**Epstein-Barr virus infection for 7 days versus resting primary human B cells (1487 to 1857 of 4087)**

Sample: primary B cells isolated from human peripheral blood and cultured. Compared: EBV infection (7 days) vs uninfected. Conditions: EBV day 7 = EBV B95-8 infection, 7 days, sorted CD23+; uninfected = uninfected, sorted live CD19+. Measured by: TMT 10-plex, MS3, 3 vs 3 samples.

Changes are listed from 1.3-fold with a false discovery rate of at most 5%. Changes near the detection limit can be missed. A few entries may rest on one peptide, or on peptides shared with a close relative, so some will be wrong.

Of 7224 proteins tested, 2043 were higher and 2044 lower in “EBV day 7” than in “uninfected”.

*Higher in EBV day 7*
- BCAT1 – Branched-chain-amino-acid aminotransferase, cytosolic [P54687]	2.2×
- CYTH2 – Cytohesin-2 [Q99418]	2.2×
- WARS1 – Tryptophan--tRNA ligase, cytoplasmic [P23381]	2.2×
- LARP1 – La-related protein 1 [Q6PKG0]	2.2×
- EMC4 – ER membrane protein complex subunit 4 [Q5J8M3]	2.2×
- HAX1 – HCLS1-associated protein X-1 [O00165]	2.2×
- LUZP1 – Leucine zipper protein 1 [Q86V48]	2.2×
- CDC123 – Translation initiation factor eIF2 assembly protein [O75794]	2.2×
- SOAT1 – Sterol O-acyltransferase 1 [P35610]	2.2×
- GATM – Glycine amidinotransferase, mitochondrial [P50440]	2.2×
- FDPS – Farnesyl pyrophosphate synthase [P14324]	2.2×
- EMC3 – ER membrane protein complex subunit 3 [Q9P0I2]	2.2×
- RGS10 – Regulator of G-protein signaling 10 [O43665]	2.2×
- GPR180 – Integral membrane protein GPR180 [Q86V85]	2.2×
- PINX1 – PIN2/TERF1-interacting telomerase inhibitor 1 [Q96BK5]	2.2×
- RFC4 – Replication factor C subunit 4 [P35249]	2.2×
- TUBB – Tubulin beta chain [P07437]	2.2×
- C9orf40 – Uncharacterized protein C9orf40 [Q8IXQ3]	2.2×
- BLMH – Bleomycin hydrolase [Q13867]	2.2×
- P3H1 – Prolyl 3-hydroxylase 1 [Q32P28]	2.2×
- NARF – Nuclear prelamin A recognition factor [Q9UHQ1]	2.2×
- TMCO6 – Transmembrane and coiled-coil domain-containing protein 6 [Q96DC7]	2.2×
- UBE2G1 – Ubiquitin-conjugating enzyme E2 G1 [P62253]	2.2×
- PC – Pyruvate carboxylase, mitochondrial [P11498]	2.2×
- STK33 – Serine/threonine-protein kinase 33 [Q9BYT3]	2.2×
- GTSF1 – Gametocyte-specific factor 1 [Q8WW33]	2.2×
- RAB13 – Ras-related protein Rab-13 [P51153]	2.2×
- INSR – Insulin receptor [P06213]	2.2×
- RFC3 – Replication factor C subunit 3 [P40938]	2.2×
- TRMT10A – tRNA methyltransferase 10 homolog A [Q8TBZ6]	2.2×
- ILVBL – 2-hydroxyacyl-CoA lyase 2 [A1L0T0]	2.2×
- CAMKMT – Calmodulin-lysine N-methyltransferase [Q7Z624]	2.2×
- EIF4A1 – Eukaryotic initiation factor 4A-I [P60842]	2.2×
- AEBP2 – Zinc finger protein AEBP2 [Q6ZN18]	2.2×
- LAMC1 – Laminin subunit gamma-1 [P11047]	2.2×
- ABCF2 – ATP-binding cassette sub-family F member 2 [Q9UG63]	2.2×
- CEBPZ – CCAAT/enhancer-binding protein zeta [Q03701]	2.2×
- CRELD2 – Protein disulfide isomerase CRELD2 [Q6UXH1]	2.2×
- LDHB – L-lactate dehydrogenase B chain [P07195]	2.2×
- CD59 – CD59 glycoprotein [P13987]	2.2×
- OCC1 – Overexpressed in colon carcinoma 1 protein [Q8TAD7]	2.2×
- BNRF1 – Major tegument protein [P03179] from Epstein-Barr virus	2.2×
- GMPS – GMP synthase [glutamine-hydrolyzing] [P49915]	2.2×
- DDX21 – Nucleolar RNA helicase 2 [Q9NR30]	2.2×
- CERS6 – Ceramide synthase 6 [Q6ZMG9]	2.2×
- FAAP100 – Fanconi anemia core complex-associated protein 100 [Q0VG06]	2.2×
- INF2 – Inverted formin-2 [Q27J81]	2.2×
- P4HTM – Transmembrane prolyl 4-hydroxylase [Q9NXG6]	2.2×
- STOM – Stomatin [P27105]	2.2×
- PLCB3 – 1-phosphatidylinositol 4,5-bisphosphate phosphodiesterase beta-3 [Q01970]	2.2×
- LSS – Lanosterol synthase [P48449]	2.2×
- MRPS11 – Small ribosomal subunit protein uS11m [P82912]	2.2×
- WDR19 – WD repeat-containing protein 19 [Q8NEZ3]	2.2×
- ERGIC3 – Endoplasmic reticulum-Golgi intermediate compartment protein 3 [Q9Y282]	2.2×
- FBXO46 – F-box only protein 46 [Q6PJ61]	2.2×
- ESAM – Endothelial cell-selective adhesion molecule [Q96AP7]	2.2×
- TTC17 – Tetratricopeptide repeat protein 17 [Q96AE7]	2.2×
- DNMT3A – DNA (cytosine-5)-methyltransferase 3A [Q9Y6K1]	2.2×
- PTRH2 – Peptidyl-tRNA hydrolase 2, mitochondrial [Q9Y3E5]	2.2×
- NLN – Neurolysin, mitochondrial [Q9BYT8]	2.2×
- HSPA2 – Heat shock-related 70 kDa protein 2 [P54652]	2.1×
- NMRAL1 – NmrA-like family domain-containing protein 1 [Q9HBL8]	2.1×
- PDXDC1 – Pyridoxal-dependent decarboxylase domain-containing protein 1 [Q6P996]	2.1×
- SMIM19 – Small integral membrane protein 19 [Q96E16]	2.1×
- ATP1B3 – Sodium/potassium-transporting ATPase subunit beta-3 [P54709]	2.1×
- FASTKD2 – FAST kinase domain-containing protein 2, mitochondrial [Q9NYY8]	2.1×
- HSPA14 – Heat shock 70 kDa protein 14 [Q0VDF9]	2.1×
- LGALS3 – Galectin-3 [P17931]	2.1×
- OAT – Ornithine aminotransferase, mitochondrial [P04181]	2.1×
- MTHFD1 – C-1-tetrahydrofolate synthase, cytoplasmic [P11586]	2.1×
- DAPK3 – Death-associated protein kinase 3 [O43293]	2.1×
- DAPK2 – Death-associated protein kinase 2 [Q9UIK4]	2.1×
- GBP3 – Guanylate-binding protein 3 [Q9H0R5]	2.1×
- SLC25A10 – Mitochondrial dicarboxylate carrier [Q9UBX3]	2.1×
- DHX33 – ATP-dependent RNA helicase DHX33 [Q9H6R0]	2.1×
- TTLL12 – Tubulin--tyrosine ligase-like protein 12 [Q14166]	2.1×
- SASS6 – Spindle assembly abnormal protein 6 homolog [Q6UVJ0]	2.1×
- OXA1L – Mitochondrial inner membrane protein OXA1L [Q15070]	2.1×
- ATAD2 – ATPase family AAA domain-containing protein 2 [Q6PL18]	2.1×
- PPM1G – Protein phosphatase 1G [O15355]	2.1×
- NUDC – Nuclear migration protein nudC [Q9Y266]	2.1×
- MX2 – Interferon-induced GTP-binding protein Mx2 [P20592]	2.1×
- ARHGAP35 – Rho GTPase-activating protein 35 [Q9NRY4]	2.1×
- CD274 – Programmed cell death 1 ligand 1 [Q9NZQ7]	2.1×
- CTNND1 – Catenin delta-1 [O60716]	2.1×
- TRIM5 – Tripartite motif-containing protein 5 [Q9C035]	2.1×
- KPNA2 – Importin subunit alpha-1 [P52292]	2.1×
- DNAAF2 – Protein kintoun [Q9NVR5]	2.1×
- NSA2 – Ribosome biogenesis protein NSA2 homolog [O95478]	2.1×
- PARP9 – Protein mono-ADP-ribosyltransferase PARP9 [Q8IXQ6]	2.1×
- NENF – Neudesin [Q9UMX5]	2.1×
- PCBD1 – Pterin-4-alpha-carbinolamine dehydratase [P61457]	2.1×
- NTMT1 – N-terminal Xaa-Pro-Lys N-methyltransferase 1 [Q9BV86]	2.1×
- DCAF16 – DDB1- and CUL4-associated factor 16 [Q9NXF7]	2.1×
- ZNHIT6 – Box C/D snoRNA protein 1 [Q9NWK9]	2.1×
- ATP1A1 – Sodium/potassium-transporting ATPase subunit alpha-1 [P05023]	2.1×
- PHYH – Phytanoyl-CoA dioxygenase, peroxisomal [O14832]	2.1×
- MZB1 – Marginal zone B- and B1-cell-specific protein [Q8WU39]	2.1×
- ZFP92 – Zinc finger protein 92 homolog [A6NM28]	2.1×
- BOLA3 – BolA-like protein 3 [Q53S33]	2.1×
- LPCAT4 – Lysophospholipid acyltransferase LPCAT4 [Q643R3]	2.1×
- PLD1 – Phospholipase D1 [Q13393]	2.1×
- CDK8 – Cyclin-dependent kinase 8 [P49336]	2.1×
- RNF10 – E3 ubiquitin-protein ligase RNF10 [Q8N5U6]	2.1×
- TMEM131 – Transmembrane protein 131 [Q92545]	2.1×
- ETF1 – Eukaryotic peptide chain release factor subunit 1 [P62495]	2.1×
- TMX2 – Thioredoxin-related transmembrane protein 2 [Q9Y320]	2.1×
- AHSA1 – Activator of 90 kDa heat shock protein ATPase homolog 1 [O95433]	2.1×
- ERICH5 – Glutamate-rich protein 5 [Q6P6B1]	2.1×
- DAG1 – Dystroglycan 1 [Q14118]	2.1×
- COLGALT1 – Procollagen galactosyltransferase 1 [Q8NBJ5]	2.1×
- SDF4 – 45 kDa calcium-binding protein [Q9BRK5]	2.1×
- MRPS17 – Small ribosomal subunit protein uS17m [Q9Y2R5]	2.1×
- EHD4 – EH domain-containing protein 4 [Q9H223]	2.1×
- SLBP – Histone RNA hairpin-binding protein [Q14493]	2.1×
- UQCC5 – Ubiquinol-cytochrome c reductase complex assembly factor 5 [Q8WVI0]	2.1×
- POLRMT – DNA-directed RNA polymerase, mitochondrial [O00411]	2.1×
- COX18 – Cytochrome c oxidase assembly protein COX18, mitochondrial [Q8N8Q8]	2.1×
- CLNS1A – Methylosome subunit pICln [P54105]	2.1×
- SPTLC2 – Serine palmitoyltransferase 2 [O15270]	2.1×
- COX17 – Cytochrome c oxidase copper chaperone [Q14061]	2.1×
- TAF12 – Transcription initiation factor TFIID subunit 12 [Q16514]	2.1×
- JAK3 – Tyrosine-protein kinase JAK3 [P52333]	2.1×
- PANK3 – Pantothenate kinase 3 [Q9H999]	2.1×
- ECPAS – Proteasome adapter and scaffold protein ECM29 [Q5VYK3]	2.1×
- TPT1 – Translationally-controlled tumor protein [P13693]	2.1×
- PEX12 – Peroxisome assembly protein 12 [O00623]	2.1×
- DEGS1 – Sphingolipid delta(4)-desaturase DES1 [O15121]	2.1×
- PPIF – Peptidyl-prolyl cis-trans isomerase F, mitochondrial [P30405]	2.1×
- POLD1 – DNA polymerase delta catalytic subunit [P28340]	2.1×
- GRAMD1A – Protein Aster-A [Q96CP6]	2.1×
- OAS3 – 2'-5'-oligoadenylate synthase 3 [Q9Y6K5]	2.1×
- FIGNL1 – Fidgetin-like protein 1 [Q6PIW4]	2.1×
- EDEM3 – ER degradation-enhancing alpha-mannosidase-like protein 3 [Q9BZQ6]	2.1×
- BAIAP2L1 – BAR/IMD domain-containing adapter protein 2-like 1 [Q9UHR4]	2.1×
- STRAP – Serine-threonine kinase receptor-associated protein [Q9Y3F4]	2.1×
- ALKBH1 – Nucleic acid dioxygenase ALKBH1 [Q13686]	2.1×
- MSH6 – DNA mismatch repair protein Msh6 [P52701]	2.1×
- PMS2CL – Protein PMS2CL [Q68D20]	2.1×
- MMAB – Corrinoid adenosyltransferase MMAB [Q96EY8]	2.1×
- ZNF385A – Zinc finger protein 385A [Q96PM9]	2.1×
- LSM12 – Protein LSM12 [Q3MHD2]	2.1×
- FAM193B – Protein FAM193B [Q96PV7]	2.1×
- SEMA4D – Semaphorin-4D [Q92854]	2×
- TYW1 – S-adenosyl-L-methionine-dependent tRNA 4-demethylwyosine synthase TYW1 [Q9NV66]	2×
- TTC13 – Tetratricopeptide repeat protein 13 [Q8NBP0]	2×
- TOP3A – DNA topoisomerase 3-alpha [Q13472]	2×
- AK6 – Adenylate kinase isoenzyme 6 [Q9Y3D8]	2×
- SNAPC2 – snRNA-activating protein complex subunit 2 [Q13487]	2×
- PA2G4 – Proliferation-associated protein 2G4 [Q9UQ80]	2×
- HERC1 – Probable E3 ubiquitin-protein ligase HERC1 [Q15751]	2×
- DDX19A – ATP-dependent RNA helicase DDX19A [Q9NUU7]	2×
- ETNK1 – Ethanolamine kinase 1 [Q9HBU6]	2×
- TMCO1 – Calcium load-activated calcium channel [Q9UM00]	2×
- ARMC6 – Armadillo repeat-containing protein 6 [Q6NXE6]	2×
- TMEM165 – Putative divalent cation/proton antiporter TMEM165 [Q9HC07]	2×
- DDB2 – DNA damage-binding protein 2 [Q92466]	2×
- TEX2 – Testis-expressed protein 2 [Q8IWB9]	2×
- ZMAT3 – Zinc finger matrin-type protein 3 [Q9HA38]	2×
- RNF138 – E3 ubiquitin-protein ligase RNF138 [Q8WVD3]	2×
- ZRANB3 – DNA annealing helicase and endonuclease ZRANB3 [Q5FWF4]	2×
- EHBP1 – EH domain-binding protein 1 [Q8NDI1]	2×
- EEF2K – Eukaryotic elongation factor 2 kinase [O00418]	2×
- PGAM5 – Serine/threonine-protein phosphatase PGAM5, mitochondrial [Q96HS1]	2×
- ERLIN1 – Erlin-1 [O75477]	2×
- EIF2A – Eukaryotic translation initiation factor 2A [Q9BY44]	2×
- SEC24A – Protein transport protein Sec24A [O95486]	2×
- SFMBT2 – Scm-like with four MBT domains protein 2 [Q5VUG0]	2×
- MAGEH1 – Melanoma-associated antigen H1 [Q9H213]	2×
- TRMT44 – Probable tRNA (uracil-O(2)-)-methyltransferase [Q8IYL2]	2×
- PTDSS2 – Phosphatidylserine synthase 2 [Q9BVG9]	2×
- TRIP10 – Cdc42-interacting protein 4 [Q15642]	2×
- SPECC1 – Cytospin-B [Q5M775]	2×
- TRIT1 – tRNA dimethylallyltransferase [Q9H3H1]	2×
- MRPS7 – Small ribosomal subunit protein uS7m [Q9Y2R9]	2×
- RFC2 – Replication factor C subunit 2 [P35250]	2×
- CLASP1 – CLIP-associating protein 1 [Q7Z460]	2×
- ACOX1 – Peroxisomal acyl-coenzyme A oxidase 1 [Q15067]	2×
- RPUSD1 – RNA pseudouridylate synthase domain-containing protein 1 [Q9UJJ7]	2×
- DOCK7 – Dedicator of cytokinesis protein 7 [Q96N67]	2×
- RARS1 – Arginine--tRNA ligase, cytoplasmic [P54136]	2×
- UBTD2 – Ubiquitin domain-containing protein 2 [Q8WUN7]	2×
- STAU1 – Double-stranded RNA-binding protein Staufen homolog 1 [O95793]	2×
- TNRC6A – Trinucleotide repeat-containing gene 6A protein [Q8NDV7]	2×
- CIAO2B – Cytosolic iron-sulfur assembly component 2B [Q9Y3D0]	2×
- RSL24D1 – Probable ribosome biogenesis protein RLP24 [Q9UHA3]	2×

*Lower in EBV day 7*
- TRIO – Triple functional domain protein [O75962]	2.1×
- NR3C1 – Glucocorticoid receptor [P04150]	2.1×
- NUMA1 – Nuclear mitotic apparatus protein 1 [Q14980]	2.1×
- ARID5B – AT-rich interactive domain-containing protein 5B [Q14865]	2.1×
- ZDHHC2 – Palmitoyltransferase ZDHHC2 [Q9UIJ5]	2.1×
- NISCH – Nischarin [Q9Y2I1]	2.1×
- PRPF38B – Pre-mRNA-splicing factor 38B [Q5VTL8]	2.1×
- SMPD2 – Sphingomyelin phosphodiesterase 2 [O60906]	2.1×
- SETD1B – Histone-lysine N-methyltransferase SETD1B [Q9UPS6]	2.1×
- USP11 – Ubiquitin carboxyl-terminal hydrolase 11 [P51784]	2.1×
- CD74 – HLA class II histocompatibility antigen gamma chain [P04233]	2.1×
- MFSD11 – UNC93-like protein MFSD11 [O43934]	2.1×
- ANXA11 – Annexin A11 [P50995]	2×
- ENOX2 – Ecto-NOX disulfide-thiol exchanger 2 [Q16206]	2×
- DENND3 – DENN domain-containing protein 3 [E9PF32]	2×
- PRKACB – cAMP-dependent protein kinase catalytic subunit beta [P22694]	2×
- ELOF1 – Transcription elongation factor 1 homolog [P60002]	2×
- MOGS – Mannosyl-oligosaccharide glucosidase [Q13724]	2×
- RIPK1 – Receptor-interacting serine/threonine-protein kinase 1 [Q13546]	2×
- PMF1 – Polyamine-modulated factor 1 [Q6P1K2]	2×
- BCAP31 – B-cell receptor-associated protein 31 [P51572]	2×
- ARHGAP17 – Rho GTPase-activating protein 17 [Q68EM7]	2×
- ZFP62 – Zinc finger protein 62 homolog [Q8NB50]	2×
- PANK2 – Pantothenate kinase 2, mitochondrial [Q9BZ23]	2×
- PRKCSH – Glucosidase 2 subunit beta [K7ELL7]	2×
- PDCD4 – Programmed cell death protein 4 [Q53EL6]	2×
- WRAP73 – WD repeat-containing protein WRAP73 [Q9P2S5]	2×
- NIT1 – Deaminated glutathione amidase [Q86X76]	2×
- AGPAT5 – 1-acyl-sn-glycerol-3-phosphate acyltransferase epsilon [Q9NUQ2]	2×
- RBKS – Ribokinase [Q9H477]	2×
- TMOD2 – Tropomodulin-2 [Q9NZR1]	2×
- GNB4 – Guanine nucleotide-binding protein subunit beta-4 [Q9HAV0]	2×
- AMDHD2 – N-acetylglucosamine-6-phosphate deacetylase [Q9Y303]	2×
- RHOT1 – Mitochondrial Rho GTPase 1 [Q8IXI2]	2×
- CSK – Tyrosine-protein kinase CSK [P41240]	2×
- SNX5 – Sorting nexin-5 [Q9Y5X3]	2×
- SEPTIN1 – Septin-1 [Q8WYJ6]	2×
- GAB2 – GRB2-associated-binding protein 2 [Q9UQC2]	2×
- DMXL1 – DmX-like protein 1 [F5H269]	2×
- MOB2 – MOB kinase activator 2 [Q70IA6]	2×
- PEF1 – Peflin [Q9UBV8]	2×
- NRAS – GTPase NRas [P01111]	2×
- HEBP1 – Heme-binding protein 1 [Q9NRV9]	2×
- EZR – Ezrin [P15311]	2×
- MYL6 – Myosin light polypeptide 6 [P60660]	2×
- DLST – Dihydrolipoyllysine-residue succinyltransferase component of 2-oxoglutarate dehydrogenase complex, mitochondrial [P36957]	2×
- SMARCC2 – SWI/SNF complex subunit SMARCC2 [Q8TAQ2]	2×
- POLB – DNA polymerase beta [P06746]	2×
- FLI1 – Friend leukemia integration 1 transcription factor [Q01543]	2×
- IST1 – IST1 homolog [P53990]	2×
- ARPC4 – Actin-related protein 2/3 complex subunit 4 [P59998]	2×
- ADH5 – Alcohol dehydrogenase class-3 [P11766]	2×
- BCAS3 – BCAS3 microtubule associated cell migration factor [Q9H6U6]	2×
- MAP3K8 – Mitogen-activated protein kinase kinase kinase 8 [P41279]	2×
- CCNT2 – Cyclin-T2 [O60583]	2×
- TNIP2 – TNFAIP3-interacting protein 2 [Q8NFZ5]	2×
- TAF4 – Transcription initiation factor TFIID subunit 4 [O00268]	2×
- VAV2 – Guanine nucleotide exchange factor VAV2 [P52735]	2×
- CNTRL – Centriolin [Q7Z7A1]	2×
- CDKN2AIP – CDKN2A-interacting protein [Q9NXV6]	2×
- BLOC1S1 – Biogenesis of lysosome-related organelles complex 1 subunit 1 [P78537]	2×
- AFG1L – AFG1-like ATPase [Q8WV93]	2×
- HSD17B11 – Estradiol 17-beta-dehydrogenase 11 [Q8NBQ5]	2×
- ARHGAP9 – Rho GTPase-activating protein 9 [Q9BRR9]	2×
- PPM1F – Protein phosphatase 1F [P49593]	2×
- RDH14 – Retinol dehydrogenase 14 [Q9HBH5]	2×
- CCDC93 – Coiled-coil domain-containing protein 93 [Q567U6]	2×
- VIM – Vimentin [P08670]	2×
- MAP3K1 – Mitogen-activated protein kinase kinase kinase 1 [Q13233]	2×
- NEK7 – Serine/threonine-protein kinase Nek7 [Q8TDX7]	2×
- IARS2 – Isoleucine--tRNA ligase, mitochondrial [Q9NSE4]	2×
- UBC – Polyubiquitin-C [P0CG48]	2×
- OPA1 – Dynamin-like GTPase OPA1, mitochondrial [O60313]	2×
- RBSN – Rabenosyn-5 [Q9H1K0]	2×
- MTMR1 – Phosphatidylinositol-3-phosphate phosphatase MTMR1 [Q13613]	2×
- UXS1 – UDP-glucuronic acid decarboxylase 1 [Q8NBZ7]	2×
- ANKRD44 – Serine/threonine-protein phosphatase 6 regulatory ankyrin repeat subunit B [Q8N8A2]	2×
- OMA1 – Metalloendopeptidase OMA1, mitochondrial [Q96E52]	2×
- UGP2 – UTP--glucose-1-phosphate uridylyltransferase [Q16851]	2×
- DGKQ – Diacylglycerol kinase theta [P52824]	2×
- SUDS3 – Sin3 histone deacetylase corepressor complex component SDS3 [Q9H7L9]	2×
- VPS8 – Vacuolar protein sorting-associated protein 8 homolog [Q8N3P4]	2×
- C5orf24 – UPF0461 protein C5orf24 [Q7Z6I8]	2×
- LAMP2 – Lysosome-associated membrane glycoprotein 2 [P13473]	2×
- PRPF39 – Pre-mRNA-processing factor 39 [Q86UA1]	2×
- TCHP – Trichoplein keratin filament-binding protein [Q9BT92]	2×
- SPG7 – Mitochondrial inner membrane m-AAA protease component paraplegin [Q9UQ90]	2×
- COMMD7 – COMM domain-containing protein 7 [Q86VX2]	2×
- ATRX – Transcriptional regulator ATRX [P46100]	2×
- S100A6 – Protein S100-A6 [P06703]	2×
- MSN – Moesin [P26038]	2×
- GNB2 – Guanine nucleotide-binding protein G(I)/G(S)/G(T) subunit beta-2 [P62879]	2×
- PNP – Purine nucleoside phosphorylase [P00491]	2×
- GLTP – Glycolipid transfer protein [Q9NZD2]	2×
- SWAP70 – Switch-associated protein 70 [Q9UH65]	2×
- ING4 – Inhibitor of growth protein 4 [Q9UNL4]	2×
- EMSY – BRCA2-interacting transcriptional repressor EMSY [Q7Z589]	2×
- KDM2A – Lysine-specific demethylase 2A [Q9Y2K7]	2×
- NHERF1 – Na(+)/H(+) exchange regulatory cofactor NHE-RF1 [O14745]	2×
- TMED1 – Transmembrane emp24 domain-containing protein 1 [Q13445]	2×
- RIC8A – Chaperone Ric-8A [Q9NPQ8]	2×
- AGL – Glycogen debranching enzyme [P35573]	2×
- ZNF264 – Zinc finger protein 264 [O43296]	2×
- BRCC3 – Lys-63-specific deubiquitinase BRCC36 [P46736]	2×
- PIK3R1 – Phosphatidylinositol 3-kinase regulatory subunit alpha [P27986]	2×
- FOXP1 – Forkhead box protein P1 [Q9H334]	2×
- SOS1 – Son of sevenless homolog 1 [Q07889]	2×
- DNAJC10 – DnaJ homolog subfamily C member 10 [Q8IXB1]	2×
- AGA – N(4)-(beta-N-acetylglucosaminyl)-L-asparaginase [P20933]	2×
- PLCG2 – 1-phosphatidylinositol 4,5-bisphosphate phosphodiesterase gamma-2 [P16885]	2×
- APBB1IP – Amyloid beta A4 precursor protein-binding family B member 1-interacting protein [Q7Z5R6]	2×
- CFL2 – Cofilin-2 [Q9Y281]	2×
- ARHGEF1 – Rho guanine nucleotide exchange factor 1 [Q92888]	2×
- BACC1 – BPTF-associated chromatin complex component 1 [Q8IXM2]	2×
- PCMT1 – Protein-L-isoaspartate(D-aspartate) O-methyltransferase [P22061]	2×
- ALPL – Alkaline phosphatase, tissue-nonspecific isozyme [P05186]	1.9×
- PPOX – Protoporphyrinogen oxidase [P50336]	1.9×
- ZNF143 – Zinc finger protein 143 [P52747]	1.9×
- ZNF236 – Zinc finger protein 236 [Q9UL36]	1.9×
- ZFAT – Zinc finger protein ZFAT [Q9P243]	1.9×
- CSTB – Cystatin-B [P04080]	1.9×
- ZNF574 – Zinc finger protein 574 [Q6ZN55]	1.9×
- PITPNA – Phosphatidylinositol transfer protein alpha isoform [Q00169]	1.9×
- FBXL17 – F-box/LRR-repeat protein 17 [Q9UF56]	1.9×
- NOTCH2 – Neurogenic locus notch homolog protein 2 [Q04721]	1.9×
- IRF2BP1 – Interferon regulatory factor 2-binding protein 1 [Q8IU81]	1.9×
- AKR1A1 – Aldo-keto reductase family 1 member A1 [P14550]	1.9×
- SPTBN4 – Spectrin beta chain, non-erythrocytic 4 [Q9H254]	1.9×
- NAXE – NAD(P)H-hydrate epimerase [Q8NCW5]	1.9×
- MTRFR – Mitochondrial translation release factor in rescue [Q9H3J6]	1.9×
- TBC1D10A – TBC1 domain family member 10A [Q9BXI6]	1.9×
- HNRNPD – Heterogeneous nuclear ribonucleoprotein D0 [Q14103]	1.9×
- PITHD1 – PITH domain-containing protein 1 [Q9GZP4]	1.9×
- IKBKB – Inhibitor of nuclear factor kappa-B kinase subunit beta [O14920]	1.9×
- SEC11A – Signal peptidase complex catalytic subunit SEC11A [P67812]	1.9×
- TERF2 – Telomeric repeat-binding factor 2 [Q15554]	1.9×
- MTCH1 – Mitochondrial carrier homolog 1 [Q9NZJ7]	1.9×
- UQCRB – Cytochrome b-c1 complex subunit 7 [P14927]	1.9×
- DOCK8 – Dedicator of cytokinesis protein 8 [Q8NF50]	1.9×
- FN3KRP – Ketosamine-3-kinase [Q9HA64]	1.9×
- PDS5B – Sister chromatid cohesion protein PDS5 homolog B [Q9NTI5]	1.9×
- ARAF – Serine/threonine-protein kinase A-Raf [P10398]	1.9×
- KMT2A – Histone-lysine N-methyltransferase 2A [Q03164]	1.9×
- VAV1 – Proto-oncogene vav [P15498]	1.9×
- ACTB – Actin, cytoplasmic 1 [P60709]	1.9×
- DAD1 – Dolichyl-diphosphooligosaccharide--protein glycosyltransferase subunit DAD1 [P61803]	1.9×
- IDH3G – Isocitrate dehydrogenase [NAD] subunit gamma, mitochondrial [P51553]	1.9×
- KDM2B – Lysine-specific demethylase 2B [Q8NHM5]	1.9×
- MAPK3 – Mitogen-activated protein kinase 3 [P27361]	1.9×
- UQCRC1 – Cytochrome b-c1 complex subunit 1, mitochondrial [P31930]	1.9×
- RRAS2 – Ras-related protein R-Ras2 [P62070]	1.9×
- BLOC1S2 – Biogenesis of lysosome-related organelles complex 1 subunit 2 [Q6QNY1]	1.9×
- SPRY1 – Protein sprouty homolog 1 [O43609]	1.9×
- TRAPPC14 – Trafficking protein particle complex subunit 14 [Q8WVR3]	1.9×
- TRAPPC10 – Trafficking protein particle complex subunit 10 [P48553]	1.9×
- ANXA7 – Annexin A7 [P20073]	1.9×
- ARL8B – ADP-ribosylation factor-like protein 8B [Q9NVJ2]	1.9×
- SLC25A51 – Mitochondrial nicotinamide adenine dinucleotide transporter SLC25A51 [Q9H1U9]	1.9×
- CRTC3 – CREB-regulated transcription coactivator 3 [Q6UUV7]	1.9×
- SCAF1 – Splicing factor, arginine/serine-rich 19 [Q9H7N4]	1.9×
- CLN5 – Bis(monoacylglycero)phosphate synthase CLN5 [O75503]	1.9×
- ACSS1 – Acetyl-coenzyme A synthetase 2-like, mitochondrial [Q9NUB1]	1.9×
- ITSN2 – Intersectin-2 [Q9NZM3]	1.9×
- NCOR1 – Nuclear receptor corepressor 1 [O75376]	1.9×
- HS1BP3 – HCLS1-binding protein 3 [Q53T59]	1.9×
- LENG1 – Leukocyte receptor cluster member 1 [Q96BZ8]	1.9×
- SNX6 – Sorting nexin-6 [Q9UNH7]	1.9×
- SPATA20 – Spermatogenesis-associated protein 20 [Q8TB22]	1.9×
- TSPYL1 – Testis-specific Y-encoded-like protein 1 [Q9H0U9]	1.9×
- RAB14 – Ras-related protein Rab-14 [P61106]	1.9×
- MAN2C1 – Alpha-mannosidase 2C1 [Q9NTJ4]	1.9×
- PPP1R18 – Phostensin [Q6NYC8]	1.9×
- CYC1 – Cytochrome c1, heme protein, mitochondrial [P08574]	1.9×
- AIM2 – Interferon-inducible protein AIM2 [O14862]	1.9×
- MAP3K3 – Mitogen-activated protein kinase kinase kinase 3 [Q99759]	1.9×
- IAH1 – Isoamyl acetate-hydrolyzing esterase 1 homolog [Q2TAA2]	1.9×
- PRPSAP2 – Phosphoribosyl pyrophosphate synthase-associated protein 2 [O60256]	1.9×
- TCIRG1 – V-type proton ATPase 116 kDa subunit a 3 [Q13488]	1.9×
- EEIG1 – Early estrogen-induced gene 1 protein [Q5T9C2]	1.9×
- TLE5 – TLE family member 5 [Q08117]	1.9×
- MMAA – Methylmalonic aciduria type A protein, mitochondrial [Q8IVH4]	1.9×
- BCL7A – B-cell CLL/lymphoma 7 protein family member A [Q4VC05]	1.9×
- BORCS7 – BLOC-1-related complex subunit 7 [Q96B45]	1.9×
- RMC1 – Regulator of MON1-CCZ1 complex [Q96DM3]	1.9×
- MRNIP – MRN complex-interacting protein [Q6NTE8]	1.9×